Title: Homo sapiens FBXO34, F-box only protein 34

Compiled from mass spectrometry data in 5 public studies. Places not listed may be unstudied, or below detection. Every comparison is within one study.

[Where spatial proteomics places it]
mitochondrion  NCI-H1568 cells

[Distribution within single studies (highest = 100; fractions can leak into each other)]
Jurkat cells 100, TALL-104 cells 94, NALM-6 cells 89, MHH-CALL-3 cells 89, down to MN-60 cells 20

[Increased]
human HT-1080 fibrosarcoma cells; elesclomol with CuCl2 vs vehicle (DMSO): 1.5-fold (n=3)
human IMR90 lung fibroblasts; 8 uM Bortezomib (4 h) vs untreated, senescent cells: quantified only in Senescent + Bortezomib (n=4)

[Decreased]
human induced pluripotent stem cells 201B7 vs human dermal fibroblasts HDF1388 in culture; iPSC 201B7 vs parental dermal fibroblasts: quantified only in Fibroblasts (n=3)